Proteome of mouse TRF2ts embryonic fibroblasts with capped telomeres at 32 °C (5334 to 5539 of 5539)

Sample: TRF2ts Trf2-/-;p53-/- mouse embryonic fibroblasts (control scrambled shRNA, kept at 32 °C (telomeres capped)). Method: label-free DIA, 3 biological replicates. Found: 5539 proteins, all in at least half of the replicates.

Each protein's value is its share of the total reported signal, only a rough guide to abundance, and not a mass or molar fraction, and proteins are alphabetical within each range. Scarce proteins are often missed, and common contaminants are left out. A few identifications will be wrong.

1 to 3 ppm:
• Aasdhppt (L-aminoadipate-semialdehyde dehydrogenase-phosphopantetheinyl transferase) [Q9CQF6]
• Ank1 (Ankyrin-1) [Q02357]
• Ankrd27 (Ankyrin repeat domain-containing protein 27) [Q3UMR0]
• Ankzf1 (tRNA endonuclease ANKZF1) [Q80UU1]
• Apc (Adenomatous polyposis coli protein) [Q61315]
• Appl2 (DCC-interacting protein 13-beta) [Q8K3G9]
• Arhgap32 (Rho GTPase-activating protein 32) [Q811P8]
• Asxl1 (Polycomb group protein ASXL1) [P59598]
• Bap1 (Ubiquitin carboxyl-terminal hydrolase BAP1) [Q99PU7]
• Bcl9 (B-cell CLL/lymphoma 9 protein) [Q9D219]
• Bltp2 (Bridge-like lipid transfer protein family member 2) [Q5SYL3]
• Bmal1 (Basic helix-loop-helix ARNT-like protein 1) [Q9WTL8]
• Bnc1 (Zinc finger protein basonuclin-1) [O35914]
• Brf1 (Transcription factor IIIB 90 kDa subunit) [Q8CFK2]
• Brms1l (Breast cancer metastasis-suppressor 1-like protein) [Q3U1T3]
• Brwd1 (Bromodomain and WD repeat-containing protein 1) [Q921C3]
• Cadm1 (Cell adhesion molecule 1) [Q8R5M8]
• Card19 (Caspase recruitment domain-containing protein 19) [Q9D1I2]
• Casp2 (Caspase-2) [P29594]
• Ccdc34 (Coiled-coil domain-containing protein 34) [Q3UI66]
• Ccp110 (Centriolar coiled-coil protein of 110 kDa) [Q7TSH4]
• Ccser2 (Serine-rich coiled-coil domain-containing protein 2) [Q3UHI0]
• Cdc6 (Cell division control protein 6 homolog) [O89033]
• Cdc7 (Cell division cycle 7-related protein kinase) [Q9Z0H0]
• Cdk8 (Cyclin-dependent kinase 8) [Q8R3L8]
• Cenpq (Centromere protein Q) [Q9CPQ5]
• Cep135 (Centrosomal protein of 135 kDa) [Q6P5D4]
• Cfap97 (Cilia- and flagella-associated protein 97) [Q6ZPR1]
• Chd7 (Chromodomain-helicase-DNA-binding protein 7) [A2AJK6]
• Cnnm3 (Metal transporter CNNM3) [Q32NY4]
• Cobl (Protein cordon-bleu) [Q5NBX1]
• Col4a4 (Collagen alpha-4(IV) chain) [Q9QZR9]
• Dcaf7 (DDB1- and CUL4-associated factor 7) [P61963]
• Dcbld2 (Discoidin, CUB and LCCL domain-containing protein 2) [Q91ZV3]
• Dixdc1 (Dixin) [Q80Y83]
• Dlx1 (Homeobox protein DLX-1) [Q64317]
• Dmxl1 (DmX-like protein 1) [Q6PNC0]
• Dnmt3a (DNA (cytosine-5)-methyltransferase 3A) [O88508]
• Dock5 (Dedicator of cytokinesis protein 5) [B2RY04]
• Edem3 (ER degradation-enhancing alpha-mannosidase-like protein 3) [Q2HXL6]
• Efcab14 (EF-hand calcium-binding domain-containing protein 14) [Q8BGQ6]
• Eipr1 (EARP and GARP complex-interacting protein 1) [Q8K0G5]
• Ercc2 (General transcription and DNA repair factor IIH helicase subunit XPD) [O08811]
• Etv3 (ETS translocation variant 3) [Q8R4Z4]
• Evc (EvC complex member EVC) [P57680]
• F2r (Proteinase-activated receptor 1) [P30558]
• F2rl1 (Proteinase-activated receptor 2) [P55086]
• Fam13b (Protein FAM13B) [Q8K2H3]
• Fam234a (Protein FAM234A) [Q8C0Z1]
• Fam89b (Leucine repeat adapter protein 25) [Q9QUI1]
• Fbxo11 (F-box only protein 11) [Q7TPD1]
• Fem1b (Protein fem-1 homolog B) [Q9Z2G0]
• Fgd1 (FYVE, RhoGEF and PH domain-containing protein 1) [P52734]
• Furin (Furin) [P23188]
• Get4 (Golgi to ER traffic protein 4 homolog) [Q9D1H7]
• Ghdc (GH3 domain-containing protein) [Q99J23]
• Gprc5b (G-protein coupled receptor family C group 5 member B) [Q923Z0]
• Gramd1a (Protein Aster-A) [Q8VEF1]
• Gtf2h3 (General transcription factor IIH subunit 3) [Q8VD76]
• Helb (DNA helicase B) [Q6NVF4]
• Helz2 (3'-5' exoribonuclease HELZ2) [E9QAM5]
• Hyls1 (Centriolar and ciliogenesis-associated protein HYLS1) [Q9CXX0]
• Iffo2 (Intermediate filament family orphan 2) [Q8R2V2]
• Ift57 (Intraflagellar transport protein 57 homolog) [Q8BXG3]
• Inpp5b (Type II inositol 1,4,5-trisphosphate 5-phosphatase) [Q8K337]
• Itpkc (Inositol-trisphosphate 3-kinase C) [Q7TS72]
• Itpr1/Itpr3/Itpr2 (Inositol 1,4,5-trisphosphate-gated calcium channel ITPR1) [P11881]
• Kctd3 (BTB/POZ domain-containing protein KCTD3) [Q8BFX3]
• Kdm5a (Lysine-specific demethylase 5A) [Q3UXZ9]
• Kif21a (Kinesin-like protein KIF21A) [Q9QXL2]
• Kif7 (Kinesin-like protein KIF7) [B7ZNG0]
• Krit1 (Krev interaction trapped protein 1) [Q6S5J6]
• Lpin2 (Phosphatidate phosphatase LPIN2) [Q99PI5]
• Lrp6 (Low-density lipoprotein receptor-related protein 6) [O88572]
• Lrriq1 (Leucine-rich repeat- and IQ domain-containing protein 1) [Q0P5X1]
• Madd (MAP kinase-activating death domain protein) [Q80U28]
• Mettl15 (12S rRNA N(4)-cytidine methyltransferase METTL15) [Q9DCL4]
• Mgmt (Methylated-DNA--protein-cysteine methyltransferase) [P26187]
• Mical3 ([F-actin]-monooxygenase MICAL3) [Q8CJ19]
• Mt2 (Metallothionein-2) [P02798]
• Mynn (Myoneurin) [Q99MD8]
• N4bp3 (NEDD4-binding protein 3) [Q8C7U1]
• Natd1 (Protein NATD1) [Q9DBW3]
• Nfia (Nuclear factor 1 A-type) [Q02780]
• Nfil3 (Nuclear factor interleukin-3-regulated protein) [O08750]
• Nid2 (Nidogen-2) [O88322]
• Npnt (Nephronectin) [Q91V88]
• Nprl3 (GATOR1 complex protein NPRL3) [Q8VIJ8]
• Pank1 (Pantothenate kinase 1) [Q8K4K6]
• Pbx3 (Pre-B-cell leukemia transcription factor 3) [O35317]
• Pccb (Propionyl-CoA carboxylase beta chain, mitochondrial) [Q99MN9]
• Pdpr (Pyruvate dehydrogenase phosphatase regulatory subunit, mitochondrial) [Q7TSQ8]
• Pex1 (Peroxisomal ATPase PEX1) [Q5BL07]
• Pgghg (Protein-glucosylgalactosylhydroxylysine glucosidase) [Q8BP56]
• Pja1 (E3 ubiquitin-protein ligase Praja-1) [O55176]
• Plau (Urokinase-type plasminogen activator) [P06869]
• Pnkd (Probable thioesterase PNKD) [Q69ZP3]
• Polg (DNA polymerase subunit gamma-1) [P54099]
• Polk (DNA polymerase kappa) [Q9QUG2]
• Ppp6r2 (Serine/threonine-protein phosphatase 6 regulatory subunit 2) [Q8R3Q2]
• Prmt9 (Protein arginine N-methyltransferase 9) [Q3U3W5]
• Psrc1 (Proline/serine-rich coiled-coil protein 1) [Q9D0P7]
• Pxdn (Peroxidasin homolog) [Q3UQ28]
• Q8BGC1 (UPF0489 protein C5orf22 homolog)
• R3hcc1l (Coiled-coil domain-containing protein R3HCC1L) [Q8BJM3]
• Rab19 (Ras-related protein Rab-19) [P35294]
• Rab30 (Ras-related protein Rab-30) [Q923S9]
• Rad54l2 (Helicase ARIP4) [Q99NG0]
• Rasa3 (Ras GTPase-activating protein 3) [Q60790]
• Rbak (RB-associated KRAB zinc finger protein) [Q8BQC8]
• Rcor3 (REST corepressor 3) [Q6PGA0]
• Rere (Arginine-glutamic acid dipeptide repeats protein) [Q80TZ9]
• Resf1 (Retroelement silencing factor 1) [Q5DTW7]
• Rflnb (Refilin-B) [Q5SVD0]
• Rmnd5a (E3 ubiquitin-protein ligase RMND5A) [Q80YQ8]
• Rnf14 (E3 ubiquitin-protein ligase RNF14) [Q9JI90]
• Rnf166 (E3 ubiquitin-protein ligase RNF166) [Q3U9F6]
• Rnf34 (E3 ubiquitin-protein ligase RNF34) [Q99KR6]
• Rnf8 (E3 ubiquitin-protein ligase RNF8) [Q8VC56]
• Samd4b (Protein Smaug homolog 2) [Q80XS6]
• Sanbr (SANT and BTB domain regulator of class switch recombination) [Q68FF0]
• Saraf (Store-operated calcium entry-associated regulatory factor) [Q8R3Q0]
• Scarf2 (Scavenger receptor class F member 2) [P59222]
• Scd2/Scd1 (Stearoyl-CoA desaturase 2) [P13011]
• Setd5 (Histone-lysine N-methyltransferase SETD5) [Q5XJV7]
• Siah1b (E3 ubiquitin-protein ligase SIAH1B) [Q06985]
• Slc6a8 (Sodium- and chloride-dependent creatine transporter 1) [Q8VBW1]
• Sox2 (Transcription factor SOX-2) [P48432]
• Suco (SUN domain-containing ossification factor) [Q8C341]
• Taf4b (Transcription initiation factor TFIID subunit 4B) [G5E8Z2]
• Tdrd7 (Tudor domain-containing protein 7) [Q8K1H1]
• Tdrp (Testis development-related protein) [Q8C5P7]
• Tent2 (Poly(A) RNA polymerase GLD2) [Q91YI6]
• Tent4a (Terminal nucleotidyltransferase 4A) [Q6PB75]
• Tfb2m (Dimethyladenosine transferase 2, mitochondrial) [Q3TL26]
• Tgoln1 (Trans-Golgi network integral membrane protein 1) [Q62313]
• Tlr4 (Toll-like receptor 4) [Q9QUK6]
• Tmem134 (Transmembrane protein 134) [Q8R0J4]
• Tmem168 (Transmembrane protein 168) [Q91VX9]
• Tmem248 (Transmembrane protein 248) [Q3TBN1]
• Tmem33 (Transmembrane protein 33) [Q9CR67]
• Tmod2 (Tropomodulin-2) [Q9JKK7]
• Trmt44 (Probable tRNA (uracil-O(2)-)-methyltransferase) [Q9D2Q2]
• Tspyl1 (Testis-specific Y-encoded-like protein 1) [O88852]
• Ttc5 (Tetratricopeptide repeat protein 5) [Q99LG4]
• Tuft1 (Tuftelin) [O08970]
• Tut7 (Terminal uridylyltransferase 7) [Q5BLK4]
• Ubtd1 (Ubiquitin domain-containing protein 1) [Q91WB7]
• Ugt1a9/Ugt1a7 (UDP-glucuronosyltransferase 1A9) [Q62452]
• Usp28 (Ubiquitin carboxyl-terminal hydrolase 28) [Q5I043]
• Vipas39 (Spermatogenesis-defective protein 39 homolog) [Q8BGQ1]
• Wbp1l (WW domain binding protein 1-like) [Q8BGW2]
• Zeb1/Zeb2 (Zinc finger E-box-binding homeobox 1) [Q64318]
• Zfp292 (Zinc finger protein 292) [Q9Z2U2]
• Zfp59 (Zinc finger protein 59) [P16373]
• Znf146 (Zinc finger protein OZF) [Q8BQN6]
• Znf276 (Zinc finger protein 276) [Q8CE64]
• Znfx1 (NFX1-type zinc finger-containing protein 1) [Q8R151]

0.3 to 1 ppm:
• Acsf3 (Malonate--CoA ligase ACSF3, mitochondrial) [Q3URE1]
• Aff1 (AF4/FMR2 family member 1) [O88573]
• Arhgef10 (Rho guanine nucleotide exchange factor 10) [Q8C033]
• Baz2b (Bromodomain adjacent to zinc finger domain protein 2B) [A2AUY4]
• Bcorl1 (BCL-6 corepressor-like protein 1) [A2AQH4]
• Bnc2 (Zinc finger protein basonuclin-2) [Q8BMQ3]
• Casp8ap2 (CASP8-associated protein 2) [Q9WUF3]
• Ccdc14 (Coiled-coil domain-containing protein 14) [Q8K2J4]
• Ccdc71 (Coiled-coil domain-containing protein 71) [Q8VEG0]
• Cdc42bpg (Serine/threonine-protein kinase MRCK gamma) [Q80UW5]
• Cep83 (Centrosomal protein of 83 kDa) [Q9D5R3]
• Chd9 (Chromodomain-helicase-DNA-binding protein 9) [Q8BYH8]
• Clcn7 (H(+)/Cl(-) exchange transporter 7) [O70496]
• Dchs1 (Protocadherin-16) [E9PVD3]
• Efr3a (Protein EFR3 homolog A) [Q8BG67]
• Ip6k1 (Inositol hexakisphosphate kinase 1) [Q6PD10]
• Lrig2 (Leucine-rich repeats and immunoglobulin-like domains protein 2) [Q52KR2]
• Lrrc1 (Leucine-rich repeat-containing protein 1) [Q80VQ1]
• Map3k1 (Mitogen-activated protein kinase kinase kinase 1) [P53349]
• Med13l (Mediator of RNA polymerase II transcription subunit 13-like) [Q6JPI3]
• Mknk2 (MAP kinase-interacting serine/threonine-protein kinase 2) [Q8CDB0]
• Notch1 (Neurogenic locus notch homolog protein 1) [Q01705]
• Pdcd4 (Programmed cell death protein 4) [Q61823]
• Pitpnm2 (Membrane-associated phosphatidylinositol transfer protein 2) [Q6ZPQ6]
• Prag1 (Inactive tyrosine-protein kinase PRAG1) [Q571I4]
• Psmg4 (Proteasome assembly chaperone 4) [P0C7N9]
• Rgl2 (Ral guanine nucleotide dissociation stimulator-like 2) [Q61193]
• Ryr3 (Ryanodine receptor 3) [A2AGL3]
• Slc1a3 (Excitatory amino acid transporter 1) [P56564]
• Slit2 (Slit homolog 2 protein) [Q9R1B9]
• Spp1 (Osteopontin) [P10923]
• Tatdn1 (Deoxyribonuclease TATDN1) [Q6P8M1]
• Tmem131l (Transmembrane protein 131-like) [Q3U3D7]
• Tnfrsf21 (Tumor necrosis factor receptor superfamily member 21) [Q9EPU5]
• Tor1a (Torsin-1A) [Q9ER39]
• Tpd52l1 (Tumor protein D53) [O54818]
• Traf3ip1 (TRAF3-interacting protein 1) [Q149C2]
• Wdr89 (WD repeat-containing protein 89) [Q9D0R9]
• Zbtb11 (Zinc finger and BTB domain-containing protein 11) [G5E8B9]
• Zbtb43 (Zinc finger and BTB domain-containing protein 43) [Q9DAI4]
• Zfand2a (AN1-type zinc finger protein 2A) [Q9JII7]
• Znf131 (Zinc finger protein 131) [Q8K3J5]
• Znf654 (Zinc finger protein 654) [Q9DAU9]
• Znf703 (Zinc finger protein 703) [P0CL69]

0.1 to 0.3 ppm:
• Cdkn2d (Cyclin-dependent kinase 4 inhibitor D) [Q60773]
• Gpc1 (Glypican-1) [Q9QZF2]
• Slc7a6 (Y+L amino acid transporter 2) [Q8BGK6]
• Tasor (Protein TASOR) [Q69ZR9]